== Arabidopsis thaliana BGLU11 – Beta-glucosidase 11 ==

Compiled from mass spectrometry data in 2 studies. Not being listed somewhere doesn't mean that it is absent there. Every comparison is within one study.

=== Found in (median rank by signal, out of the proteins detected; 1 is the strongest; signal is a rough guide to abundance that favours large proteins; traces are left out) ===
seed  no. 2700 of 7800 (1 study)

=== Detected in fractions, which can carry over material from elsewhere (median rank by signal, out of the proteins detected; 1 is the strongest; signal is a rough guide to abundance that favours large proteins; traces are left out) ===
seed, polysomes  no. 1800 of 6400 (1 study)

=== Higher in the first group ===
seeds of Arabidopsis thaliana accession Cvi-0 vs seeds of Arabidopsis thaliana accession Col-0; Cvi-0 vs Col-0, imbibed seeds, monosomal fraction: 3.8-fold (n=3)